## NOTCH2 – Notch receptor 2 in Chlorocebus sabaeus

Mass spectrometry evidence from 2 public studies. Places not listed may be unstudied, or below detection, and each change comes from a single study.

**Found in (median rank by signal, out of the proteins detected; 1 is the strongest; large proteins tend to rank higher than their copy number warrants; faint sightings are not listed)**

Vero E6 cells (Chlorocebus sabaeus with Severe acute respiratory syndrome coronavirus 2): rank 2400 of 6100 (1 study)
Vero E6 cells: rank 2400 of 6100 (1 study)
COS-7 cells: rank 4300 of 7900 (1 study)